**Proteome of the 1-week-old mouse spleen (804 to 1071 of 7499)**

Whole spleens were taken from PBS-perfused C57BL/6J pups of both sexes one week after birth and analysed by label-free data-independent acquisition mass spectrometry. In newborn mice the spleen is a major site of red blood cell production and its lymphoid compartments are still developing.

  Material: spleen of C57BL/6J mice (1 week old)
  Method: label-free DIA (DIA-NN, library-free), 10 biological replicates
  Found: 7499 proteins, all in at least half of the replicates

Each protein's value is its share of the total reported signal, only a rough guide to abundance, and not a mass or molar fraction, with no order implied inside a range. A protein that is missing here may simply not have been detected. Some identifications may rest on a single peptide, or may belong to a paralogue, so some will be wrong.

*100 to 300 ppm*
gene_name,protein_name
Adh5,Alcohol dehydrogenase class-3
Aimp1,Aminoacyl tRNA synthase complex-interacting multifunctional protein 1
Aldh1a1,Aldehyde dehydrogenase 1A1
Aldh9a1,4-trimethylaminobutyraldehyde dehydrogenase
Ap2m1,AP-2 complex subunit mu
Apex1,DNA repair nuclease/redox regulator APEX1
Atp5mk,"ATP synthase F(0) complex subunit k, mitochondrial"
Bicra,BRD4-interacting chromatin-remodeling complex-associated protein
Blvra,Biliverdin reductase A
Bpgm,Bisphosphoglycerate mutase
Camp,Cathelicidin antimicrobial peptide
Cand1,Cullin-associated NEDD8-dissociated protein 1
Cbx3,Chromobox protein homolog 3
Cdca3,Cell division cycle-associated protein 3
Chd4,Chromodomain-helicase-DNA-binding protein 4
Clic4,Chloride intracellular channel protein 4
Cnn3,Calponin-3
Copb2,Coatomer subunit beta'
Coro1c,Coronin-1C
Ddx17,Probable ATP-dependent RNA helicase DDX17
Ddx19a,ATP-dependent RNA helicase DDX19A
Dhfr,Dihydrofolate reductase
Dnhd1,Dynein heavy chain domain-containing protein 1
Dnm2,Dynamin-2
Ear6,Ear6 protein
Eed,Polycomb protein EED
Eftud2,116 kDa U5 small nuclear ribonucleoprotein component
Elob,Elongin-B
Fam193b,Protein FAM193B
Fkbp2,Peptidyl-prolyl cis-trans isomerase FKBP2
Fxr1,RNA-binding protein FXR1
Glrx3,Glutaredoxin-3
Gspt1,Eukaryotic peptide chain release factor GTP-binding subunit ERF3A
Hebp1,Heme-binding protein 1
Hnrnpr,Heterogeneous nuclear ribonucleoprotein R
Hp1bp3,Heterochromatin protein 1-binding protein 3
Krt222,Keratin-like protein KRT222
Lamp2,Lysosome-associated membrane glycoprotein 2
Lman1,Protein ERGIC-53
Lman2,Vesicular integral-membrane protein VIP36
M6pr,Cation-dependent mannose-6-phosphate receptor
Mat2b,Methionine adenosyltransferase 2 subunit beta
Matr3,Matrin-3
Mpp1,55 kDa erythrocyte membrane protein
Myh7b,Myosin-7B
Nans,N-acetylneuraminate-9-phosphate synthase
Napa,Alpha-soluble NSF attachment protein
Nedd4,E3 ubiquitin-protein ligase NEDD4
Nmral1,NmrA-like family domain-containing protein 1
Numa1,Nuclear mitotic apparatus protein 1
Nup205,Nucleoporin 205
Ola1,Obg-like ATPase 1
Parp1,Poly [ADP-ribose] polymerase 1
Pdcd11,Protein RRP5 homolog
Pdhb,"Pyruvate dehydrogenase E1 component subunit beta, mitochondrial"
Pdia4,Protein disulfide-isomerase A4
Pfas,Phosphoribosylformylglycinamidine synthase
Pfdn2,Prefoldin subunit 2
Pgrmc2,Membrane-associated progesterone receptor component 2
Ppm1g,Protein phosphatase 1G
Prc1,Protein regulator of cytokinesis 1
Prep,Prolyl endopeptidase
Prkcsh,Glucosidase 2 subunit beta
Prpf8,Pre-mRNA-processing-splicing factor 8
Psmd11,26S proteasome non-ATPase regulatory subunit 11
Psmd12,26S proteasome non-ATPase regulatory subunit 12
Psmd6,26S proteasome non-ATPase regulatory subunit 6
Ptms,Parathymosin
Qars1,Glutamine--tRNA ligase
Rab10,Ras-related protein Rab-10
Rad23b,UV excision repair protein RAD23 homolog B
Rars1,"Arginine--tRNA ligase, cytoplasmic"
Reep5,Receptor expression-enhancing protein 5
Rhog,Rho-related GTP-binding protein RhoG
Rnh1,Ribonuclease inhibitor
Rpa3,Replication protein A 14 kDa subunit
Rrm2,Ribonucleoside-diphosphate reductase subunit M2
Sae1,SUMO-activating enzyme subunit 1
Safb,Scaffold attachment factor B1
Scp2,Sterol carrier protein 2
Sec61b,Protein transport protein Sec61 subunit beta
Septin2,Septin-2
Slc14a1,Urea transporter 1
Slc25a28,Mitoferrin-2
Smc4,Structural maintenance of chromosomes protein 4
Smchd1,Structural maintenance of chromosomes flexible hinge domain-containing protein 1
Snx2,Sorting nexin-2
Ssr4,Translocon-associated protein subunit delta
Stt3a,Dolichyl-diphosphooligosaccharide--protein glycosyltransferase subunit STT3A
Supt6h,Transcription elongation factor SPT6
Tars1,"Threonine--tRNA ligase 1, cytoplasmic"
Tbc1d8b,TBC1 domain family member 8B
Tmed10,Transmembrane emp24 domain-containing protein 10
Tmed9,Transmembrane emp24 domain-containing protein 9
Tomm20,Mitochondrial import receptor subunit TOM20 homolog
Trap1,"Heat shock protein 75 kDa, mitochondrial"
Txndc17,Thioredoxin domain-containing protein 17
Ube2m,NEDD8-conjugating enzyme Ubc12
Ubl5,Ubiquitin-like protein 5
Ubtf,Nucleolar transcription factor 1
Uhrf1,E3 ubiquitin-protein ligase UHRF1
Upf1,Regulator of nonsense transcripts 1
Uqcrh,"Cytochrome b-c1 complex subunit 6, mitochondrial"
Uqcrq,Cytochrome b-c1 complex subunit 8
Vps35,Vacuolar protein sorting-associated protein 35
Vrk2,Serine/threonine-protein kinase VRK2
Wdhd1,WD repeat and HMG-box DNA-binding protein 1
Znf207,BUB3-interacting and GLEBS motif-containing protein ZNF207
Zyx,Zyxin

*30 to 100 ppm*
gene,name
Abcf2,ATP-binding cassette sub-family F member 2
Acly,ATP-citrate synthase
Actl6a,Actin-like protein 6A
Adprh,ADP-ribosylhydrolase ARH1
Adrm1,Proteasomal ubiquitin receptor ADRM1
Adss2,Adenylosuccinate synthetase isozyme 2
Afp,Alpha-fetoprotein
Aldh18a1,Delta-1-pyrroline-5-carboxylate synthase
Ap1b1,AP-1 complex subunit beta-1
Ap2a1,AP-2 complex subunit alpha-1
Ap2a2,AP-2 complex subunit alpha-2
Arhgap1,Rho GTPase-activating protein 1
Arl8b,ADP-ribosylation factor-like protein 8B
Atp1b3,Sodium/potassium-transporting ATPase subunit beta-3
Atp5mg,"ATP synthase F(0) complex subunit g, mitochondrial"
Atp6v1b2,"V-type proton ATPase subunit B, brain isoform"
Bclaf1,Bcl-2-associated transcription factor 1
C1qbp,"Complement component 1 Q subcomponent-binding protein, mitochondrial"
Capns1,Calpain small subunit 1
Cbr1,Carbonyl reductase [NADPH] 1
Chchd2,Coiled-coil-helix-coiled-coil-helix domain-containing protein 2
Cntnap5c,Contactin-associated protein like 5-3
Col1a2,Collagen alpha-2(I) chain
Comt,Catechol O-methyltransferase
Copa,Coatomer subunit alpha
Cox17,Cytochrome c oxidase copper chaperone
Cpsf6,Cleavage and polyadenylation specificity factor subunit 6
Crip2,Cysteine-rich protein 2
Crkl,Crk-like protein
Csnk2b,Casein kinase II subunit beta
Cxcl15,C-X-C motif chemokine 15
Cyb5r3,NADH-cytochrome b5 reductase 3
Dbi,Acyl-CoA-binding protein
Dbnl,Drebrin-like protein
Dctn2,Dynactin subunit 2
Dkc1,H/ACA ribonucleoprotein complex subunit DKC1
Dnajb1,DnaJ homolog subfamily B member 1
Dpp3,Dipeptidyl peptidase 3
Drg1,Developmentally-regulated GTP-binding protein 1
Eif1ax,"Eukaryotic translation initiation factor 1A, X-chromosomal"
Eif2a,Eukaryotic translation initiation factor 2A
Eif3j1/Eif3j2,Eukaryotic translation initiation factor 3 subunit J-A
Eif5,Eukaryotic translation initiation factor 5
Emid1,EMI domain-containing protein 1
Epb42,Protein 4.2
Farsb,Phenylalanine--tRNA ligase beta subunit
Fat1,FAT atypical cadherin 1
Fgg,Fibrinogen gamma chain
Gar1,H/ACA ribonucleoprotein complex subunit 1
Gcn1,Stalled ribosome sensor GCN1
Get3,ATPase GET3
Glod4,Glyoxalase domain-containing protein 4
Gsr,"Glutathione reductase, mitochondrial"
Gstm1,Glutathione S-transferase Mu 1
Hagh,"Hydroxyacylglutathione hydrolase, mitochondrial"
Hat1,Histone acetyltransferase type B catalytic subunit
Hcfc1,Host cell factor 1
Hk1,Hexokinase-1
Hnrnph2,Heterogeneous nuclear ribonucleoprotein H2
Hnrnpul1,Heterogeneous nuclear ribonucleoprotein U-like protein 1
Hsd17b10,3-hydroxyacyl-CoA dehydrogenase type-2
Iars1,"Isoleucine--tRNA ligase, cytoplasmic"
Idh3g,"Isocitrate dehydrogenase [NAD] subunit gamma 1, mitochondrial"
Ifitm3,Interferon-induced transmembrane protein 3
Ilk,Scaffold protein ILK
Immt,MICOS complex subunit Mic60
Impa1,Inositol monophosphatase 1
Isg15,Ubiquitin-like protein ISG15
Isyna1,Inositol-3-phosphate synthase 1
Kif22,Kinesin-like protein KIF22
Kpna2,Importin subunit alpha-1
Lamp1,Lysosome-associated membrane glycoprotein 1
Lars1,"Leucine--tRNA ligase, cytoplasmic"
Lsm3,U6 snRNA-associated Sm-like protein LSm3
Lsm6,U6 snRNA-associated Sm-like protein LSm6
Lsp1,Lymphocyte-specific protein 1
Lyn,Tyrosine-protein kinase Lyn
Mbnl2,Muscleblind-like protein 2
Memo1,Protein MEMO1
Mrto4,mRNA turnover protein 4 homolog
Mta2,Metastasis-associated protein MTA2
Mtarc2,Mitochondrial amidoxime reducing component 2
Mtpn,Myotrophin
Myg1,MYG1 exonuclease
Myo1d,Unconventional myosin-Id
Ncapd2,Condensin complex subunit 1
Ndufb6,NADH dehydrogenase [ubiquinone] 1 beta subcomplex subunit 6
Ndufc2,NADH dehydrogenase [ubiquinone] 1 subunit C2
Ndufs1,"NADH-ubiquinone oxidoreductase 75 kDa subunit, mitochondrial"
Nmt1,Glycylpeptide N-tetradecanoyltransferase 1
Nsf,Vesicle-fusing ATPase
Nsfl1c,NSFL1 cofactor p47
Nsun2,RNA cytosine C(5)-methyltransferase NSUN2
Obscn,Obscurin
Ostf1,Osteoclast-stimulating factor 1
Otub1,Ubiquitin thioesterase OTUB1
Pabpn1,Polyadenylate-binding protein 2
Pacsin2,Protein kinase C and casein kinase substrate in neurons protein 2
Pcyt1a,Choline-phosphate cytidylyltransferase A
Pdlim7,PDZ and LIM domain protein 7
Pgp,Glycerol-3-phosphate phosphatase
Plaat3,Phospholipase A and acyltransferase 3
Pld3,5'-3' exonuclease PLD3
Ppa1,Inorganic pyrophosphatase
Ppil1,Peptidyl-prolyl cis-trans isomerase-like 1
Prmt5,Protein arginine N-methyltransferase 5
Prps1,Ribose-phosphate pyrophosphokinase 1
Psat1,Phosphoserine aminotransferase
Psmd3,26S proteasome non-ATPase regulatory subunit 3
Psmd4,26S proteasome non-ATPase regulatory subunit 4
Ptprc,Receptor-type tyrosine-protein phosphatase C
Rab6a,Ras-related protein Rab-6A
Rab8a,Ras-related protein Rab-8A
Rbm14,RNA-binding protein 14
Rbx1,E3 ubiquitin-protein ligase RBX1
Rdx,Radixin
Rnf20,E3 ubiquitin-protein ligase BRE1A
Rpia,Ribose-5-phosphate isomerase
Rtn3,Reticulon-3
Septin9,Septin-9
Serpinb9,Leukocyte elastase inhibitor
Sf3a2,Splicing factor 3A subunit 2
Sf3a3,Splicing factor 3A subunit 3
Sfxn1,Sideroflexin-1
Slc16a1,Monocarboxylate transporter 1
Slc7a5,Large neutral amino acids transporter small subunit 1
Smc1a,Structural maintenance of chromosomes protein 1A
Smc3,Structural maintenance of chromosomes protein 3
Snrnp200,U5 small nuclear ribonucleoprotein 200 kDa helicase
Snrnp40,U5 small nuclear ribonucleoprotein 40 kDa protein
Snx1,Sorting nexin-1
Snx12,Sorting nexin-12
Snx5,Sorting nexin-5
Srrm2,Serine/arginine repetitive matrix protein 2
Srrt,Serrate RNA effector molecule homolog
Srsf10,Serine/arginine-rich splicing factor 10
Strap,Serine-threonine kinase receptor-associated protein
Suclg1,"Succinate--CoA ligase [ADP/GDP-forming] subunit alpha, mitochondrial"
Surf4,Surfeit locus protein 4
Timm8a1,Mitochondrial import inner membrane translocase subunit Tim8 A
Tk1,"Thymidine kinase, cytosolic"
Tmx1,Thioredoxin-related transmembrane protein 1
Tnfaip8l1,Tumor necrosis factor alpha-induced protein 8-like protein 1
Top2b,DNA topoisomerase 2-beta
Tpd52l2,Tumor protein D54
Tsn,Translin
Ttll12,Tubulin--tyrosine ligase-like protein 12
Ttr,Transthyretin
Tubal3,Tubulin alpha chain-like 3
Tubg1,Tubulin gamma-1 chain
Uba2,SUMO-activating enzyme subunit 2
Ubxn2b,UBX domain-containing protein 2B
Uchl5,Ubiquitin carboxyl-terminal hydrolase isozyme L5
Ugt2b36,UDP-glucuronosyltransferase
Vapa,Vesicle-associated membrane protein-associated protein A
Vps13b,Intermembrane lipid transfer protein VPS13B
Vrk1,Serine/threonine-protein kinase VRK1
Yars1,"Tyrosine--tRNA ligase, cytoplasmic"
Zfp334,Zinc finger protein 334